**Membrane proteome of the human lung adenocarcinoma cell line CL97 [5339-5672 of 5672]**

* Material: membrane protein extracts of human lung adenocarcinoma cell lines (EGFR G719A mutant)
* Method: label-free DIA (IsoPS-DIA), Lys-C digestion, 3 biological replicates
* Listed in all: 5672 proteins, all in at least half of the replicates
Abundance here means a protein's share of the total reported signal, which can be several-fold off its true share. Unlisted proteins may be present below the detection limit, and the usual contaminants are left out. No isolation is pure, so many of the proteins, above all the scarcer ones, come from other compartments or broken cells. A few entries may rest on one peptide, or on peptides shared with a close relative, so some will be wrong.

gene name,abundance (ppm),usual location
CSGALNACT1,3.3,Golgi
AGMAT,3.3,mitochondrion
TAF6,3.3,nucleus
PRRT1B,3.2,membrane
ACAD10,3.2,
FAM20A,3.2,secreted and Golgi
USP20,3.2,cytoplasm and endoplasmic reticulum
JAG1,3.2,membrane and cell membrane
SLC29A2,3.2,apical cell membrane and basolateral cell membrane
RGPD8/RGPD5,3.2,
AFAP1,3.2,cytoplasm and cytoskeleton
JRKL,3.1,nucleus
RNF217,3.1,membrane and cytoplasm
CASP2,3.1,
TMBIM1,3.1,membrane and lysosome
ZNF609,3.1,nucleus
ATP13A4,3.1,early endosome membrane and late endosome membrane
RUNDC1,3.1,
C1orf198,3.1,cytoplasm
STRN,3.1,cytoplasm and membrane
ZNF512,3,nucleus
PLCD1,3,
PLEKHA5,3,cytoplasm
B3GNT5,3,Golgi
ATP7B,3,Golgi and late endosome
HJURP,3,nucleus and nucleolus
GTPBP8,3,
MBD2,3,nucleus and chromosome
TM2D3,3,membrane
BTN3A2,3,cell membrane
ASRGL1,3,cytoplasm
TOE1,3,nucleus and nucleolus
COG6,3,Golgi
KIF7,3,cell projection and cilium
MBD4,3,nucleus
RPUSD2,3,
HEXIM1,3,nucleus and cytoplasm
ABAT,2.9,mitochondrion
KCNMB4,2.9,membrane
NME4,2.9,mitochondrion
ZFYVE16,2.9,cytoplasm and early endosome membrane
SLC2A13,2.9,cell membrane
MTRES1,2.9,mitochondrion
PPP6R1,2.9,cytoplasm
INTS13,2.9,nucleus and cytoplasm
MRPL30,2.9,mitochondrion
C17orf99,2.9,secreted
GTF2H3,2.9,nucleus
CNOT4,2.9,cytoplasm and nucleus
TRIP10,2.8,cytoplasm and cytoskeleton
MRPS6,2.8,mitochondrion
GRSF1,2.8,mitochondrion and cytoplasm
TTC28,2.8,cytoplasm and cytoskeleton
NUDT9,2.8,mitochondrion
PLOD2,2.8,rough endoplasmic reticulum membrane
PCIF1,2.8,nucleus
MARS2,2.8,mitochondrion
DYRK1A,2.8,nucleus
ZNF185,2.8,cytoplasm and cytoskeleton
CFB,2.8,secreted and cell surface
LYPLA2,2.7,cytoplasm
PDK1,2.7,mitochondrion
TNS2,2.7,cell junction and focal adhesion
PAXIP1,2.7,nucleus and chromosome
TARBP2,2.7,cytoplasm and perinuclear region
COMMD2,2.7,cytoplasm
BMP2K,2.7,nucleus
BCKDHA,2.7,mitochondrion
SLC16A6,2.7,basolateral cell membrane
WDR55,2.7,nucleus and nucleolus
PLA2R1,2.7,cell membrane and secreted
XIAP,2.7,cytoplasm and nucleus
SEC14L1,2.7,cytoplasm and Golgi
IL17RA,2.7,cell membrane and secreted
ALDH1L2,2.7,mitochondrion
ZFYVE26,2.7,cytoplasm and cytoskeleton
P4HTM,2.7,endoplasmic reticulum
PPOX,2.7,mitochondrion
PLA2G7,2.7,secreted and extracellular space
RBFOX2/RBFOX1,2.6,nucleus and cytoplasm
TRUB1,2.6,nucleus and cytoplasm
FAM171B,2.6,cytoplasmic granule and membrane
SMIM12,2.6,membrane
DISP2,2.6,membrane
CBLB,2.6,cytoplasm
DHX36,2.6,nucleus and cytoplasm
DGAT1,2.6,endoplasmic reticulum
MAN2B2,2.6,secreted
TRIM24,2.6,nucleus and cytoplasm
ATP5PF,2.6,mitochondrion
PCDHB2,2.5,cell membrane
AAMP,2.5,cell membrane and cytoplasm
FGFR1,2.5,cell membrane and nucleus
CNPY2,2.5,endoplasmic reticulum
RAB39A,2.5,cell membrane and cytoplasmic vesicle
CCDC43,2.5,
RIPK4,2.5,cytoplasm and membrane
SMAP1,2.5,cell membrane
LRIG2,2.5,cell membrane and cytoplasm
ALS2,2.5,
RASA3,2.5,cell membrane
GDPD5,2.4,endomembrane system and cytoplasm
PPP3CA,2.4,cytoplasm and cell membrane
SRF,2.4,nucleus
NIPAL3,2.4,membrane
PRAG1,2.4,cytoplasm and cell junction
TRMT61B,2.4,mitochondrion
ARFGEF3,2.4,cytoplasm and cytoplasmic vesicle
TAF1/TAF1L,2.4,nucleus
SLC11A2,2.4,early endosome membrane and apical cell membrane
DGKA,2.4,cytoplasm and cytosol
USP34,2.4,
TUBG2,2.4,cytoplasm and cytoskeleton
NAT1,2.4,cytoplasm
PCNT,2.4,cytoplasm and cytoskeleton
TMEM161A,2.4,membrane
CUL7,2.4,cytoplasm and cytoskeleton
PLPBP,2.3,
TIAM1,2.3,cell junction and cell membrane
ZYX,2.3,cytoplasm and cytoskeleton
ELOA,2.3,nucleus
FBXO3,2.3,nucleus
RNF114,2.3,cytoplasm and nucleus
TNK1,2.3,cytoplasm and membrane
DYNC2H1,2.3,cytoplasm and cytoskeleton
DICER1,2.3,cytoplasm and perinuclear region
FBXW11,2.3,cytoplasm and nucleus
PNISR,2.2,nucleus
L3MBTL2,2.2,nucleus
ATP10D,2.2,cell membrane and endoplasmic reticulum
GSTCD,2.2,cytoplasm
AP1M2,2.2,Golgi and cytoplasmic vesicle
TTF2,2.2,cytoplasm and nucleus
OPN3,2.2,cell membrane and cytoplasm
SYTL3,2.2,endomembrane system
DDX60L,2.2,
ACSF3,2.2,mitochondrion
ARSB,2.2,lysosome and cell surface
AMACR,2.1,peroxisome and mitochondrion
NUP35,2.1,nucleus and nuclear pore complex
DENND2B,2.1,cytoplasm and cell cortex
EIF3F,2.1,cytoplasm
SLC66A2,2.1,membrane
SERPINB9,2.1,cytoplasm
LRRN1,2,membrane
MEN1,2,nucleus
TCF25,2,nucleus and cytoplasm
MUC4,2,cell membrane and secreted
UCK2,2,
PLEKHG1,2,
GNAO1,2,cell membrane and membrane
FANCD2,2,nucleus
NEMP1,2,nucleus
ITGB8,2,cell membrane
ACTL6A,1.9,nucleus
INPP5K,1.9,endoplasmic reticulum and cytoplasm
TBCK,1.9,cytoplasm and cytoskeleton
EVA1C,1.9,membrane
SESTD1,1.9,
UHRF1,1.9,nucleus
NME6,1.9,
EPB42,1.9,cell membrane and cytoplasm
NUFIP2,1.9,nucleus and cytoplasm
IFIT3,1.9,cytoplasm and mitochondrion
RAB3B,1.9,cell membrane and Golgi
DHRS4L2,1.9,secreted
MSLN,1.9,cell membrane and Golgi
MANSC1,1.9,membrane
NGLY1,1.9,cytoplasm
PLEKHA6,1.8,
TTC39B,1.8,
SLC35G1,1.8,cell membrane and endoplasmic reticulum
SIPA1L1,1.8,cytoplasm and cytoskeleton
ANKRD13A,1.8,cell membrane and late endosome
FOSL2,1.8,nucleus
AGL,1.8,cytoplasm
MYZAP,1.8,cytoplasm and cytoskeleton
SYNGR1,1.8,cytoplasmic vesicle and secretory vesicle
D2HGDH,1.8,mitochondrion
PROM1,1.8,apical cell membrane and cell projection
MPC1,1.8,mitochondrion
VEZF1,1.7,nucleus
RAVER1,1.7,nucleus and cytoplasm
VPS13D,1.7,
SMC6,1.7,nucleus and chromosome
TCAF2,1.7,cell membrane
TBPL1,1.7,cytoplasm and nucleus
SH3BGRL2,1.7,nucleus
MKLN1,1.7,cytoplasm and cytosol
ARAP3,1.7,cytoplasm and cytoskeleton
TIMM22,1.7,mitochondrion
GNG7,1.7,cell membrane
SMAD6,1.7,nucleus
ANGPTL3,1.7,secreted and cell projection
SLC9A9,1.7,late endosome membrane and early endosome membrane
SMAP,1.7,
MARVELD3,1.7,membrane and cell junction
PDE2A,1.7,cell membrane and mitochondrion
IRAK3,1.6,cytoplasm and nucleus
PLCG2,1.6,membrane raft
PLXNC1,1.6,membrane
SLITRK6,1.6,cell membrane
MBNL2,1.6,nucleus and cytoplasm
POLR3A,1.6,nucleus and cytoplasm
MX2,1.6,cytoplasm and nucleus
BPIFA1,1.6,secreted
ACSM3,1.6,mitochondrion
MPZL3,1.6,membrane
AKAP5,1.6,postsynaptic recycling endosome membrane and cell projection
METAP1,1.6,cytoplasm
MNAT1,1.6,nucleus
NOSTRIN,1.6,cell membrane and cytoplasmic vesicle
APCDD1,1.6,cell membrane
GPR161,1.5,cell projection and cilium membrane
BAIAP3,1.5,cytoplasm and cytosol
UQCR10,1.5,mitochondrion
SLC25A36,1.5,mitochondrion
TOX3/TOX4/TOX,1.5,nucleus
MAP7,1.5,cytoplasm and perinuclear region
ARMC8,1.5,nucleus and cytoplasm
NOL4,1.5,nucleus and nucleolus
GEMIN2,1.5,nucleus and gem
PIGR,1.5,cell membrane and secreted
NDUFA13,1.5,mitochondrion and nucleus
FTO,1.5,nucleus and cytoplasm
CABLES2,1.5,
DPP10,1.5,cell membrane
DIPK1B,1.4,endoplasmic reticulum
COL8A1,1.4,secreted and extracellular space
C1S,1.4,secreted and cell surface
CERS4,1.4,endoplasmic reticulum
NAGLU,1.4,lysosome
RNFT2,1.4,membrane
XPC,1.4,nucleus and chromosome
PTRHD1,1.4,
ATP2C2,1.4,Golgi and cell membrane
FOXP4,1.4,nucleus
TMEM30CP,1.3,membrane
PARD3B,1.3,endomembrane system and cell junction
UBL4A,1.3,cytoplasm and cytosol
ADAMTS12,1.3,secreted and extracellular space
FBXL2,1.3,membrane
ERAP2,1.3,endoplasmic reticulum
SARM1,1.3,cytoplasm and cell projection
RFNG,1.3,Golgi
RPP38,1.3,nucleus and nucleolus
CDCA8,1.3,nucleus and nucleolus
POP4,1.3,nucleus and nucleolus
CBR4,1.2,mitochondrion
WASF1,1.2,cytoplasm and cytoskeleton
DOLPP1,1.2,endoplasmic reticulum
TMEM184B,1.2,membrane
NBN,1.2,nucleus and chromosome
MDC1,1.2,nucleus and chromosome
HPS6,1.2,microsome membrane and cytoplasm
TAF9B,1.2,nucleus
MISP,1.1,cell junction and focal adhesion
IFI35,1.1,cytoplasm and nucleus
SLC16A4,1.1,cell membrane
STX1A,1.1,cytoplasmic vesicle and secretory vesicle
EFNB2,1.1,cell membrane and cell junction
HELZ2,1.1,cytoplasm
NRCAM,1.1,cell membrane and cell projection
MMP7,1,secreted and extracellular space
SPATA20,1,secreted
ENDOG,1,mitochondrion
KLHL7,1,nucleus and cytoplasm
INO80,1,cytoplasm and nucleus
MB21D2,1,
TIMM17A,1,mitochondrion
ARHGEF3,0.99,cytoplasm
MEF2A/MEF2C/MEF2D,0.99,nucleus
INPP5F,0.98,membrane and clathrin-coated pit
LRRC41,0.97,
FGFR3,0.97,cell membrane and cytoplasmic vesicle
CACNB4,0.96,
POLR3B,0.95,nucleus and cytoplasm
ATOSA,0.95,nucleus
TNIK,0.95,nucleus and cytoplasm
ST8SIA4,0.94,Golgi and secreted
KIFC1,0.93,nucleus and cytoplasm
PHF6,0.92,nucleus and nucleolus
PYM1,0.9,cytoplasm and nucleus
IL31RA,0.89,cell membrane and presynaptic cell membrane
DCAF11,0.89,
NPNT,0.88,secreted and extracellular space
DDX55,0.87,nucleus and nucleoplasm
UMODL1,0.86,cell membrane and cytoplasm
SCN9A,0.83,cell membrane and cell projection
UNG,0.76,mitochondrion and nucleus
NCOR2,0.76,nucleus
MUC5AC,0.75,secreted
ATRIP,0.74,nucleus
COL12A1,0.72,secreted and extracellular space
BRD8,0.7,nucleus
WAPL,0.7,nucleus and chromosome
NUP50,0.67,nucleus and nuclear pore complex
ZBTB33,0.67,nucleus and cytoplasm
SLCO4C1,0.66,basolateral cell membrane
SETD1A,0.64,nucleus and chromosome
MVK,0.64,cytoplasm and peroxisome
NRBF2,0.63,nucleus and cytoplasm
MTERF4,0.62,mitochondrion
NDE1,0.59,cytoplasm and cytoskeleton
TATDN1,0.58,nucleus
SEMG1,0.58,secreted
PEX11A,0.57,peroxisome
ADCK2,0.55,mitochondrion and membrane
CLIP2,0.54,cytoplasm and cytoskeleton
HMBS,0.53,cytoplasm and cytosol
CTCF,0.53,nucleus and nucleoplasm
ARAP2,0.51,cytoplasm
CAPN9,0.51,
ANGEL1,0.47,
FCGBP,0.47,secreted
FAAH2,0.45,membrane and lipid droplet
SPEN,0.43,nucleus
SULF2,0.43,endoplasmic reticulum and Golgi
TCAF1,0.43,cell membrane
MBD3,0.41,nucleus and chromosome
TGFB1,0.39,secreted and extracellular space
FASTKD1,0.35,mitochondrion
FAM135A,0.34,
NOL6,0.33,nucleus and nucleolus
ST6GAL2,0.32,Golgi
NTS,0.3,secreted and cytoplasmic vesicle
CHRNA5/CHRNB3,0.28,synaptic cell membrane and cell membrane
SLC39A8,0.26,cell membrane and lysosome
MBP,0.24,myelin membrane and nucleus
AFAP1L2,0.23,cytoplasm
SAYSD1,0.17,endoplasmic reticulum and cytoplasmic vesicle membrane
MRPL48,0.16,mitochondrion
HPSE,0.16,lysosome and secreted
CYLD,0.11,cytoplasm and perinuclear region